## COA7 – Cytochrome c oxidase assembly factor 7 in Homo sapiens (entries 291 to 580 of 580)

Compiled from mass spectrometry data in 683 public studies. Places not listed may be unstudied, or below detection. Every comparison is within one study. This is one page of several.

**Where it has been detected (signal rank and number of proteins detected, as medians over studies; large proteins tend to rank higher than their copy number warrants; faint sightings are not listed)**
  HMC3 cells: #3800 of 8100 (2 studies, 2300 to 5200)
  GAMG cells: #3500 of 7000 (2 studies, 3100 to 3900)
  SK-MEL-28 cells: #4400 of 11000 (1 study)
  MelJuSo cells: #3400 of 6700 (1 study)
  kidney tubular epithelial cells: #4000 of 9200 (1 study)
  kidney endothelial cells: #3900 of 8500 (1 study)
  MM6 cells: #3300 of 5900 (1 study)
  MIA PaCa-2 cells: #3300 of 6100 (9 studies, middle half 2900 to 3600)
  cardiac endothelial cells: #3900 of 8400 (1 study)
  induced neurons: #3700 of 7600 (3 studies, 3300 to 4200)
  Panc-1 cells: #3400 of 6600 (5 studies, 3200 to 4700)
  cerebral cortex: #3300 of 6200 (2 studies, 3200 to 3500)
  skin organoid epidermis: #3600 of 7100 (1 study)
  SD-1 cells: #3200 of 5700 (1 study)
  osteoblasts: #3600 of 7100 (1 study)
  SCaBER cells: #3100 of 5400 (1 study)
  THP-1 cells (Homo sapiens with Semliki Forest virus): #3000 of 4900 (1 study)
  CD4+ CAR-T cells: #3100 of 5100 (1 study)
  EA.hy926 cells: #3800 of 7900 (2 studies, 3000 to 4700)
  colorectal adenoma: #3400 of 6300 (2 studies, 3100 to 3800)
  fibroblasts: #3700 of 7300 (3 studies, 2100 to 4200)
  neural stem cells: #4000 of 8400 (2 studies, 2800 to 5200)
  VCaP cells: #3500 of 6300 (2 studies, 3400 to 3500)
  MAST109 cells: #4100 of 8700 (1 study)
  patient-derived glioblastoma cells: #2800 of 4100 (1 study)
  cultured cancer cells: #4000 of 8300 (1 study)
  SNU-423 cells: #3600 of 6600 (1 study)
  KBM-7 cells: #3900 of 7500 (1 study)
  BE(2)-C cells: #3800 of 7400 (1 study)
  differentiated neural progenitor cells: #3400 of 5900 (1 study)
  ARPE-19 cells: #4100 of 8300 (1 study)
  H441 cells: #3900 of 7700 (2 studies, 3600 to 4200)
  LM2 cells: #3800 of 7400 (1 study)
  KURAMOCHI cells: #3200 of 5100 (1 study)
  blood outgrowth endothelial cells: #4100 of 8300 (1 study)
  liver endothelial cells: #4100 of 8400 (1 study)
  peripheral blood leukemia cells: #3400 of 5600 (3 studies, 3000 to 4000)
  colon organoids: #3900 of 7500 (1 study)
  naive pluripotent stem cells: #3000 of 4300 (1 study)
  HUVEC: #4200 of 8500 (3 studies, 2600 to 5000)
  testis: #3500 of 5700 (1 study)
  HCCLM3 cells: #3500 of 5800 (1 study)
  EOL-1 cells: #3500 of 5900 (1 study)
  SU.86.86 cells: #4100 of 7900 (1 study)
  cerebral organoids: #3500 of 5700 (4 studies, 2500 to 4700)
  breast: #4000 of 7300 (1 study)
  astrocytes (Homo sapiens with Human immunodeficiency virus 1 with Severe acute respiratory syndrome coronavirus 2): #3500 of 5600 (1 study)
  SK-N-BE(2) cells (Homo sapiens with Human alphaherpesvirus 3): #3500 of 5600 (1 study)
  colon goblet cells: #3800 of 6800 (1 study)
  hippocampus: #3200 of 4800 (1 study)
  HFFF-TERT fibroblasts (Homo sapiens with human cytomegalovirus): #4000 of 7300 (1 study)
  DU145 cells: #3700 of 6200 (2 studies, 3400 to 4000)
  retinal pigment epithelium: #4000 of 7100 (1 study)
  interventricular septum: #3500 of 5400 (1 study)
  left ventricle: #3400 of 5000 (3 studies, 2200 to 4000)
  adrenal gland: #4000 of 6900 (2 studies, 3200 to 4700)
  TEX cells: #3900 of 6800 (1 study)
  EGI-1 cells: #3600 of 5800 (1 study)
  kidney tubulointerstitium: #4000 of 6800 (1 study)
  SK-MEL-2 cells: #3900 of 6600 (1 study)
  lentoid bodies: #4500 of 8700 (1 study)
  1321N1 cells: #5100 of 11000 (1 study)
  astrocytes (Homo sapiens with Severe acute respiratory syndrome coronavirus 2): #3600 of 5600 (1 study)
  cortical organoids: #3800 of 6100 (1 study)
  fibroblasts (Homo sapiens with Murine respirovirus): #4200 of 7300 (1 study)
  choroid plexus organoids: #3900 of 6300 (1 study)
  right atrium: #3600 of 5300 (1 study)
  CaOV3 cells: #3500 of 5000 (1 study)
  medulloblastoma tumor: #4500 of 8300 (1 study)
  Caco-2 cells (Homo sapiens with Severe acute respiratory syndrome coronavirus 2): #3600 of 5200 (3 studies, 2800 to 3800)
  glioblastoma cells: #4600 of 8700 (2 studies, 2900 to 6400)
  pancreatic tumor: #4500 of 8200 (2 studies, 4200 to 4800)
  substantia nigra: #3600 of 5200 (1 study)
  iPSC-derived neuronal cells: #4400 of 7600 (1 study)
  pancreatic cancer cells: #4200 of 7000 (2 studies, 3700 to 4700)
  A673 cells: #4000 of 6300 (1 study)
  Caco-2 cells: #4200 of 7100 (2 studies, 4000 to 4500)
  AML cells: #3900 of 6000 (1 study)
  A549 cells (Homo sapiens with Simian adenovirus Y25 with Severe acute respiratory syndrome coronavirus 2): #4100 of 6400 (1 study)
  LGG275 astrocytoma cells: #3700 of 5300 (1 study)
  1BR3-hTERT cells: #4400 of 7400 (1 study)
  brain microvascular endothelial cells: #4100 of 6300 (2 studies, 3400 to 4700)
  kidney: #4100 of 6400 (1 study)
  liver: #4400 of 7500 (2 studies, 4300 to 4500)
  OE33 cells: #3800 of 5500 (1 study)
  cholangiocytes: #4400 of 7500 (1 study)
  A549-hACE2 cells (Homo sapiens with Severe acute respiratory syndrome coronavirus 2): #4200 of 6700 (1 study)
  Ewing sarcoma xenograft tumors (Homo sapiens with Mus musculus): #3900 of 5600 (1 study)
  medulloblastoma: #4600 of 7700 (2 studies, 4400 to 4700)
  peripheral blood mononuclear cells: #4300 of 6600 (1 study)
  liver spheroids: #4000 of 5900 (1 study)
  A549-hACE2 cells: #4300 of 6700 (1 study)
  NCI-H660 cells: #5100 of 9500 (1 study)
  enteroids: #4200 of 6300 (1 study)
  CD8+ CAR-T cells: #4200 of 6400 (1 study)
  SW1990 cells: #4500 of 7000 (1 study)
  colorectal cancer organoids: #4300 of 6400 (1 study)
  OPM-2 cells: #4900 of 8100 (1 study)
  NCI-H2030 cells: #4300 of 6200 (1 study)
  mesangial cells: #4500 of 6800 (1 study)
  iPSC-derived endothelial cells: #4500 of 6700 (1 study)
  cancer cell lines: #4600 of 6900 (2 studies, 4200 to 5000)
  lung: #5600 of 9800 (2 studies, 5300 to 5900)
  U-87 MG cells: #5000 of 7900 (2 studies, 4300 to 5800)
  head and neck squamous cell carcinoma tumor: #5500 of 9200 (1 study)
  D283 Med cells: #5700 of 9600 (1 study)
  ovarian tumor: #5100 of 7700 (2 studies, 4100 to 6100)
  Flp-In T-REx 293 cells: #5300 of 8300 (1 study)
  prostate cancer organoids: #4900 of 7100 (1 study)
  SW1463 cells: #5600 of 8600 (1 study)
  mammary xenograft tumor (Homo sapiens with Mus musculus): #5500 of 8100 (1 study)

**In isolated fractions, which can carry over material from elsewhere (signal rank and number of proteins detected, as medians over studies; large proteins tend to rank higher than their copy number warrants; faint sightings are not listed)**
  HCT116 cells, mitochondria: #250 of 1000 (1 study)
  HEK293T cells, mitochondria: #480 of 2800 (3 studies, 430 to 680)
  MDS-L cells, nucleus: #570 of 2400 (1 study)
  HEK293 cells, mitochondria: #910 of 5200 (4 studies, 460 to 1600)
  HEK293 cells, nucleoplasm: #820 of 4000 (1 study)
  U2OS cells, mitochondrial membranes: #920 of 3600 (1 study)
  induced pluripotent stem cells, mitochondria-enriched membranes: #950 of 3300 (1 study)
  IMR-5 cells, plasma membrane: #1100 of 4500 (1 study)
  neuroblastoma xenograft, plasma membrane: #1100 of 4300 (1 study)

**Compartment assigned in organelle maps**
  mitochondrion: Flp-In 293 cells, MRC-5 cells, fibroblasts, HFFF2 cells, U2OS cells, liver, HEK293 cells, SGBS adipocytes, THP-1 cells, iNeurons, A549 cells

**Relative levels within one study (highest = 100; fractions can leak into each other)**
  prostate cancer cell lines 100, bone cancer cell lines 81, esophagus cancer cell lines 81, endometrium cancer cell lines 80, down to kidney cancer cell lines 30
  BT-549 cells 100, SK-BR-3 cells 94, HCC1187 cells 68, LCC2 cells 65, down to HCC70 cells 46
  HCC1599 cells 100, BT-549 cells 77, HCC2157 cells 74, MDA-MB-468 cells 65, down to HCC1937 cells 43
  induced pluripotent stem cells 100, embryoid bodies 77, foreskin fibroblasts 54
  embryonic stem cells 100, embryoid bodies 77, foreskin fibroblasts 56
  embryonic stem cells 100, embryoid bodies 65, foreskin fibroblasts 57
  HEL92.1.7 cells 100, PLB-985 cells 99, KG-1 cells 96, Kasumi-1 cells 86, down to EOL-1 cells 32
  A375 cells 100, SK-MEL-3 cells 69, G-361 cells 65, RPMI-7951 cells 63, down to SK-MEL-1 cells 28
  KYSE-270 cells 100, SU.86.86 cells 19, COR-L24 cells 3, TT cells 2
  induced pluripotent stem cells 100, HUVEC 29, iPSC-derived endothelial cells 28
  HEK293T cells 100, Jurkat cells 56, SK-N-AS cells 52, CAL-33 cells 31
  HLE cells 100, PH5CH hepatocytes 61, HLF cells 57, HepG2 cells 53, down to Huh7 cells 27
  SK-MEL-147 cells 100, K562 cells 73, BLM cells 60, LPS141 cells 60, down to A431 cells 36
  HPAC cells 100, Panc 10.05 cells 95, AsPC-1 cells 92, PANC-1 cells 70, down to SW1990 cells 35
  HLE cells 100, PH5CM-LTb1 cells 97, PH5CH-LTm cells 95, PH5CH cells 61, down to Huh7 cells 27
  A2780 cells 100, JHOC-5 cells 87, OVSAHO cells 78, IGROV1 cells 73, down to NIH:OVCAR-3 cells 37
  fractions of neural stem cells: whole 100, cytosol 99, nucleus 41
  BT-549 cells 100, MCF10A cells 99, MDA-MB-231 cells 47
  fractions of MDA-MB-231 cells: motile vesicles 100, large extracellular vesicles 35, blebbisomes 34, small extracellular vesicles 2

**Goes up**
  gemcitabine (20 nM, 24 h) vs untreated — human A375 melanoma cells — 1.8× (n=3)
  influenza A virus infection (18 h) vs mock — human A549 cells — 1.6× (n=3)
  3D culture vs 2D adherent culture, control shGFP cells — human A673 Ewing sarcoma cells — 1.3× (n=3)
  SARS-CoV-2 infection vs mock — primary human brain astrocytes cultured from healthy cortical tissue — 1.5× (n=3)
  HIV-1 and SARS-CoV-2 co-infection vs mock — primary human brain astrocytes cultured from healthy cortical tissue — 1.6× (n=3)
  EBV infection (2 days) vs uninfected — primary B cells isolated from human peripheral blood and cultured — 4× (n=3)
  EBV infection (4 days) vs uninfected — primary B cells isolated from human peripheral blood and cultured — 5.6× (n=3)
  EBV infection (7 days) vs uninfected — primary B cells isolated from human peripheral blood and cultured — 5.2× (n=3)
  EBV infection (14 days) vs uninfected — primary B cells isolated from human peripheral blood and cultured — 4.2× (n=3)
  EBV infection (28 days) vs uninfected — primary B cells isolated from human peripheral blood and cultured — 3× (n=3)
  triple-negative breast tumor vs matched adjacent non-tumor tissue — surgically resected breast tissue from patients with triple-negative breast cancer — 1.9× (n=9)
  directed maturation protocol vs serum-free protocol — human pluripotent stem cell-derived cardiac organoids — 1.6× (n=4)
  colorectal cancer tumor vs adjacent normal tissue — colon tissue from colorectal cancer patients — 1.5× (n=45)
  STM METTL3 inhibitor vs DMSO — cultured human cells — 1.5× (n=4)
  conversion into adipocyte-like cells vs non-converted fibroblasts — normal human dermal fibroblasts cultured in vitro — 7.2× (n=6)
  rosiglitazone vs solvent control — adipocytes differentiated in culture from stromal vascular fraction cells of human subcutaneous adipose tissue — 2.9× (n=7)
  STIL vs FOXJ1-negative epithelium — laser-microdissected epithelial cells from human fallopian tube lesions and high-grade serous carcinoma — 1.5× (n=8)
  AAV5 triple transfection (72 h) vs mock transfection — human FreeStyle 293-F (HEK293) suspension cells — 1.7× (n=3)
  hypoxia (1% O2, 1 week) vs normoxia (21% O2) — human HEK293 wild-type cells — 2× (n=3)
  narciclasine (24 h) vs DMSO — human HMC3 microglial cells — 1.8× (n=3)
  Torin2 (24 h) vs DMSO — human HMC3 microglial cells — 1.7× (n=3)
  replicative senescent vs proliferative cells — human IMR90 lung fibroblasts — 1.5× (n=4)
  replicative senescence vs proliferative cells — human IMR90 lung fibroblasts — 1.6× (n=4)
  iPSC 201B7 vs parental dermal fibroblasts — human induced pluripotent stem cells 201B7 vs human dermal fibroblasts HDF1388 in culture — 1.9× (n=3)
  passage 0 vs day 17 of differentiation — human induced pluripotent stem cells differentiated into keratinocytes in culture — 2× (n=5)
  chronic BRAF-inhibitor resistant vs parental, both DMSO-treated — human K029A melanoma cells — 1.8× (n=3)
  differentiation day 1 (24 h) vs proliferating myoblasts (day -1) — immortalized human KM155C25 skeletal muscle satellite cells — 1.4× (n=3)
  differentiation day 2 (48 h) vs proliferating myoblasts (day -1) — immortalized human KM155C25 skeletal muscle satellite cells — 1.5× (n=3)
  differentiation day 3 (72 h) vs proliferating myoblasts (day -1) — immortalized human KM155C25 skeletal muscle satellite cells — 1.6× (n=3)
  differentiation day 4 (96 h) vs proliferating myoblasts (day -1) — immortalized human KM155C25 skeletal muscle satellite cells — 1.6× (n=3)
  hepatocellular carcinoma tumor vs adjacent non-tumor tissue — liver tissue from patients with hepatocellular carcinoma — 2.6× (n=124)
  LNCaP prostate cancer cells vs benign RWPE-1 cells, both in MEM — human LNCaP prostate cancer cells vs human RWPE-1 benign prostate epithelial cells — 2.2× (n=3)
  IFN-γ (48 h) vs no IFN-γ, both with negative control siRNA — human NCI-H1944 lung adenocarcinoma cells — 1.3× (n=3)
  day 59 duct-like organoids vs day 13 pancreatic progenitors — pancreatic cells differentiated in vitro from human embryonic stem cell line HUES8 — 2.2× (n=3)
  500 nM brequinar (7 days) vs DMSO — human PaTu-8902 pancreatic cancer cells — 1.4× (n=3)
  5 uM brequinar (7 days) vs DMSO — human PaTu-8902 pancreatic cancer cells — 1.4× (n=3)
  10 µM TBBPS vs DMSO (4 days) — in vitro differentiated human SGBS adipocytes — 1.6× (n=4)
  rosiglitazone vs DMSO (8 days) — in vitro differentiated human SGBS adipocytes — 1.9× (n=3)
  10 µM TBBPS vs DMSO (8 days) — in vitro differentiated human SGBS adipocytes — 3.2× (n=4)
  10 µM TCBPS vs DMSO (8 days) — in vitro differentiated human SGBS adipocytes — 2× (n=4)
  500 nM decitabine vs untreated — human SKOV3-IP1 ovarian cancer cells — 2.2× (n=3)

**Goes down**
  ZDHHC9 knockdown vs control shRNA — human 143B osteosarcoma cells — 1.7× (n=3)
  PeS-9 (4 µM, 48 h) vs DMSO vehicle — human 22Rv1 prostate cancer cells — 2.1× (n=3)
  auranofin vs untreated control — human A375 melanoma cells — 2.1× (n=3)
  riboflavin-deficient vs 1 µM riboflavin medium, 144 h — human A375 melanoma cells — 2.6× (n=5)
  gefitinib (48 h) vs untreated, both with BCL6 siRNA — human A431 epidermoid carcinoma cells — 1.6× (n=3)
  PRDX6 knockdown vs control siRNA — human A549 lung carcinoma cells — quantified only in Control (n=3)
  LPS (24 h) vs untreated — differentiated polarized monolayers of human ARPE-19 cells — 1.4× (n=3)
  c9+FTLD-TDP vs healthy control — brain tissue from human donors — 2.1× (n=10)
  SARS-CoV-2 infection (24 h) vs mock — human Calu-3 cells — 1.4× (n=3)
  day 25 vs day 0 of differentiation — human cerebral organoids derived from stem cells — 2.4× (n=4)
  day 43 vs day 0 of differentiation — human cerebral organoids derived from stem cells — 1.9× (n=4)
  day 70 vs day 0 of differentiation — human cerebral organoids derived from stem cells — 1.9× (n=4)
  day 120 vs day 0 of differentiation — human cerebral organoids derived from stem cells — 2.1× (n=4)
  PCM554 vs control — human colon cancer epithelial cells in culture — 2.1× (n=3)
  covalent PIN1 inhibitor CL41 vs DMSO — cultured human cells — 1.5× (n=2)
  covalent PIN1 inhibitor CL71 vs DMSO — cultured human cells — 1.5× (n=2)
  embryoid body differentiation vs undifferentiated stem cells — embryoid bodies differentiated from human H9 embryonic stem cells vs human H9 embryonic stem cells — 1.3× (n=3)
  embryoid body differentiation vs undifferentiated stem cells — embryoid bodies differentiated from human HS980 embryonic stem cells vs human HS980 embryonic stem cells — 1.5× (n=3)
  gefitinib-resistant HCC827/GR vs parental HCC827 — human HCC827 lung adenocarcinoma cells — 2.5× (n=3)
  auranofin vs untreated control — human HCT116 colorectal carcinoma cells — 3× (n=3)
  ATP5MG-tFT expression vs no fusion protein — human HEK293 Flp-In T-REx cells — 1.9× (n=4)
  ATP5MG-tFT vs ILE-Deg-tFT expression — human HEK293 Flp-In T-REx cells — 1.9× (n=4)
  GTPBP8 knockout vs wild type — mitochondria isolated from human HEK293 cells — 2.2× (n=3)
  COX6B1 knockout vs wild type — human HEK293 cells — 1.7× (n=3)
  ATP5F1B knockout vs wild type — human HEK293 cells — 1.6× (n=3)
  doxycycline-induced SPG7 E409Q vs uninduced (DMSO) — human HEK cells with inducible His-tagged SPG7 — 1.9× (n=5)
  chronic heat stress 39 °C for 4 days vs 37 °C, Hsp90α knockout — human HEK293T cells — 1.6× (n=3)
  chronic heat stress 39 °C for 4 days vs 37 °C, Hsp90β knockout — human HEK293T cells — 1.8× (n=3)
  MG132 vs DMSO in cysteine-free medium — human HEK293T cells — 1.7× (n=4)
  elesclomol with CuCl2 vs vehicle (DMSO) — human HT-1080 fibrosarcoma cells — 1.4× (n=3)
  ionizing radiation-induced senescence vs proliferating cells — human hTERT RPE-1 retinal pigment epithelial cells — 3.1× (n=4)
  hypoxia (24 h) vs normoxia, both vehicle control — human HUVEC-CS endothelial cells cultured in SILAC medium — 4.2× (n=3)
  induced hepatocytes vs iPSCs, both control — induced hepatocytes differentiated from human iPSCs in culture vs human induced pluripotent stem cells — 4× (n=5)
  Ngn2-induced neurons (18 days) vs hiPSCs — human hiPSC-derived Ngn2-induced neurons vs human hiPSCs — 3.1× (n=2)
  day 1 vs day 0 of neuronal differentiation — H9 human embryonic stem cells differentiating into induced neurons by NGN2 induction — 1.3× (n=2)
  day 2 vs day 0 of neuronal differentiation — H9 human embryonic stem cells differentiating into induced neurons by NGN2 induction — 2× (n=2)
  day 4 vs day 0 of neuronal differentiation — H9 human embryonic stem cells differentiating into induced neurons by NGN2 induction — 2.1× (n=2)
  day 6 vs day 0 of neuronal differentiation — H9 human embryonic stem cells differentiating into induced neurons by NGN2 induction — 2.1× (n=2); this study has 3 more such comparisons
  9 days of differentiation vs undifferentiated iPSCs — human iPSC-derived NGN2-induced glial-free excitatory neurons (igNeurons) differentiated from iPSCs — 3.1× (n=3)
  day 40 neurons vs undifferentiated iPSCs — human iPSC-derived NGN2-induced glial-free excitatory neurons (igNeurons) differentiated from iPSCs — 1.7× (n=3)
  day 7 of neuronal induction vs undifferentiated iPSCs — human iPSC-derived cells carrying doxycycline-inducible NGN2, cultured feeder-free — 2.6× (n=3)
  day 14 of neuronal induction vs undifferentiated iPSCs — human iPSC-derived cells carrying doxycycline-inducible NGN2, cultured feeder-free — 2× (n=3)
  iPSC-derived endothelial cells (day 21) vs undifferentiated iPSCs — human iPSC-derived endothelial cells vs human induced pluripotent stem cells — 3.5× (n=3)
  day 17 of differentiation vs day 0 — human induced pluripotent stem cells differentiated into keratinocytes in culture — 4.6× (n=5)
  day 3 of neuronal differentiation vs undifferentiated iPSCs — human KOLF2.1J iPSCs differentiated into neurons in culture — 1.8× (n=5)
  day 7 of neuronal differentiation vs undifferentiated iPSCs — human KOLF2.1J iPSCs differentiated into neurons in culture — 3.4× (n=5)
  day 10 of neuronal differentiation vs undifferentiated iPSCs — human KOLF2.1J iPSCs differentiated into neurons in culture — 1.9× (n=5)
  day 14 of neuronal differentiation vs undifferentiated iPSCs — human KOLF2.1J iPSCs differentiated into neurons in culture — 1.5× (n=5)
  day 9 of differentiation vs day 0 iPSCs — human Ff-I01 iPSCs differentiated into hepatocyte-like cells in 2D culture — 1.5× (n=3)
  day 21 of differentiation vs day 0 iPSCs — human Ff-I01 iPSCs differentiated into hepatocyte-like cells in 2D culture — 1.5× (n=3)
  pitavastatin (24 h) vs DMSO, in LacZ-expressing cells — chronically BRAF-inhibitor adapted human K029A melanoma cells — 1.4× (n=3)
  ATP6V1E1 knockdown vs non-targeting control — lysosomes isolated by Lyso-IP from human K562 CRISPRi cells (total lysosomal extract) — 1.4× (n=3)
  LIN28A overexpression vs empty vector — human K562 cells stably transduced with a lentiviral vector — 1.3× (n=3)
  PUM2 siRNA vs non-targeting siRNA — human KGN granulosa tumor cells — 1.5× (n=3)
  day 15 of differentiation vs day 0, wild type — human LUHMES cells differentiated towards neurons in culture — 2.5× (n=3)
  TGF-β1 (10 days) vs untreated — human MCF10A cells — 1.5× (n=2)
  co-culture with neural progenitor cells vs spheroids alone — human MCF-7 breast cancer cells FACS-sorted from 3D spheroids — 1.8× (n=4)
  palbociclib (7 days) vs DMSO, in serum-containing medium — human MDA-MB-231 breast cancer cells — 1.4× (n=2)
  TR-57 (150 nM, 48 h) vs DMSO vehicle — human MDA-MB-231 triple-negative breast cancer cells — 5× (n=11)
  MDA-MB-231 triple-negative breast cancer cells vs non-tumorigenic MCF-10A cells — human MDA-MB-231 breast cancer cells vs human MCF-10A breast epithelial cells — 2.1× (n=9)
  100 nM crenolanib vs DMSO control — human MOLM-14 acute myeloid leukemia cells — 1.7× (n=3)
  day 120 vs day 40 in hSYN1::dTomato+ neurons — hSYN1::dTomato-positive cells FACS-sorted from telencephalic organoids grown from human H9 dual reporter stem cells — 1.4× (n=3)
  ZNF217 knockout vs wild type — human RC-K8 lymphoma cell clones — 1.4× (n=4)
  day 3 vs day 0 of neuronal induction, 2D culture — human ReNcell neural stem cells differentiated into neurons — 1.8× (n=2)
  day 8 vs day 0 of neuronal induction, 2D culture — human ReNcell neural stem cells differentiated into neurons — 2.1× (n=2)
  day 18 vs day 0 of neuronal induction, 2D culture — human ReNcell neural stem cells differentiated into neurons — 2× (n=2)
  day 3 vs day 0 of neuronal induction, 3D culture — human ReNcell neural stem cells differentiated into neurons — 1.4× (n=2); this study has 2 more such comparisons
  palbociclib alone (enlarged) vs palbociclib plus Torin1 for 6 days — human RPE1 cells arrested in G1 with palbociclib — 1.3× (n=3)
  retinoic acid then retinoic acid plus TPA in 3% FBS for 6 days vs undifferentiated — human SH-SY5Y neuroblastoma cells — 1.5× (n=3)
  4 days vs 0 min of differentiation — human pluripotent stem cells differentiating into cerebral organoids — 1.5× (n=4)
  8 days vs 0 min of differentiation — human pluripotent stem cells differentiating into cerebral organoids — 1.7× (n=4)
  MZ1-resistant vs parental — human SUM159 breast cancer cells — 1.7× (n=4)
  Semliki Forest virus infection vs mock — human THP-1 cells — 2.3× (n=4)
  2% DMSO vs N2B27 medium without DMSO — human naive pluripotent stem cells differentiated in 2D culture toward trophectoderm — 1.9×
  prostratin vs untreated — human U1 promonocytic cells latently infected with HIV-1 — 1.3× (n=3)
  DON vs untreated — human U1 promonocytic cells latently infected with HIV-1 — 1.5× (n=3)
  DON plus prostratin vs untreated — human U1 promonocytic cells latently infected with HIV-1 — 1.6× (n=3)
  EL133 vs DMSO — human U2OS cells — 1.6× (n=4)

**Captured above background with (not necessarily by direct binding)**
  FLAG-AK2 pull-down vs empty vector pull-down, both SDA crosslinked in cells — anti-FLAG pull-downs from human 293 cells transfected with FLAG-AK2 vs anti-FLAG pull-downs from human 293 cells transfected with empty vector — 4.7× (n=3)
  COA7-Flag pull-down vs wild-type control pull-down, galactose medium — anti-FLAG pull-downs from DSP cross-linked human cultured cells — 250× (n=3)
  COA7-Flag pull-down vs wild-type control, Triton X-100 — anti-FLAG pull-downs from human cultured cells — 1800× (n=3)
  PHB2-BirA*-Flag pull-down vs BirA*-Flag alone — streptavidin pull-downs from human cultured cells expressing BirA*-Flag fusions — 150× (n=3)
  FIH-V5 pull-down vs EGFP control, native lysis — anti-V5 pull-downs from native lysates of human HEK293 cells transfected with EGFP or FIH-V5 — quantified only in FIH-V5 bait (n=4)
  AGT-Mi-expressing cells vs untransfected cells, anti-AGT pull-down — anti-AGT immunoprecipitates from human HEK293 cells — 2.6× (n=3)
  HA-ALR pull-down vs mock pull-down — anti-HA immunoprecipitates from human HEK293 Flp-In T-REx cells lysed under native conditions — quantified only in ALR-HA (n=4)
  HA-ALR pull-down vs mock pull-down — anti-HA immunoprecipitates from human HEK293 Flp-In T-REx cells lysed under denaturing conditions — quantified only in ALR-HA (n=4)
  MIA40-Strep pull-down vs mock control pull-down — Strep pull-downs from human HEK Flp-In T-REx cells expressing MIA40-Strep vs Strep pull-downs from human HEK Flp-In T-REx cells expressing no bait (mock) — quantified only in MIA40-Strep (n=8)
  CPOX-HA pull-down vs mock — anti-HA pull-downs from human HEK293 cells — quantified only in CPOX-HA (n=4)
  anti-SSBP1 antibody vs control IgG — antibody-guided proximity-labeling pull-downs from human HEK293T cells — quantified only in SSBP1 antibody (n=3)
  anti-TOMM20 antibody vs control IgG — antibody-guided proximity-labeling pull-downs from human HEK293T cells — 9.7× (n=3)
  N-terminal BirA-PAX3-FOXO1 proximity labelling vs BirA alone — streptavidin pull-downs of biotinylated proteins from human HEK293T cells — quantified only in N-BirA PAX3-FOXO1 (n=4)
  C-terminal BirA-PAX3-FOXO1 proximity labelling vs BirA alone — streptavidin pull-downs of biotinylated proteins from human HEK293T cells — quantified only in C-BirA PAX3-FOXO1 (n=4)
  MCP-HSF1-BEL1 pull-down vs unfused MCP pull-down — anti-FLAG pull-downs from human HEK293T cells expressing dCas9 and a CXCR4-targeting gRNA — quantified only in HSF1-BEL1 (n=4)
  AFG3L2-His pull-down vs cells without His-tagged bait — anti-His pull-downs from human HEK293T Flp-In T-REx cells after DSP cross-linking and digitonin lysis — 8× (n=4)
  AFG3L2 E408Q-His pull-down vs cells without His-tagged bait — anti-His pull-downs from human HEK293T Flp-In T-REx cells after DSP cross-linking and digitonin lysis — 8.6× (n=4)
  3D spheres enriched for cancer stem cells vs adherent 2D culture — primary high-grade serous ovarian cancer cells derived from patient ascites and cultured ex vivo — 1.8× (n=10)

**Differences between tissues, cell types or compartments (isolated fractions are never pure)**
  membrane/organelle fraction vs cytosol, resting cells — Homo sapiens CD4+ T cells — 5.3× higher (n=3)
  fibroblasts vs iPSCs — Homo sapiens — 1.8× lower (n=3)
  foreskin fibroblasts vs H9 embryonic stem cells — Homo sapiens — 1.8× lower (n=3)
  foreskin fibroblasts vs HS980 embryonic stem cells — Homo sapiens — 1.7× lower (n=3)
  HUVECs vs iPSCs — Homo sapiens — 3.5× lower (n=3)
  KURAMOCHI vs OVSAHO cells — Homo sapiens — 1.6× lower (n=6)
  MoVes vs small EVs — extracellular vesicles from human MDA-MB-231 breast cancer cells — 66× higher (n=3)
  nucleus vs whole cell input — human neural stem cells — 2.2× lower (n=4)
  nucleus vs cytosol — human neural stem cells — 2.4× lower (n=4)
  hSYN1::dTomato+ neurons vs SOX2::EGFP+ progenitors at day 40 — Homo sapiens — 2.1× higher (n=3)
  hSYN1::dTomato+ neurons vs SOX2::EGFP+ progenitors at day 60 — Homo sapiens — 2.1× higher (n=3)
  hSYN1::dTomato+ neurons vs SOX2::EGFP+ progenitors at day 90 — Homo sapiens — 2.3× higher (n=3)
  hSYN1::dTomato+ neurons vs SOX2::EGFP+ progenitors at day 120 — Homo sapiens — 1.7× higher (n=3)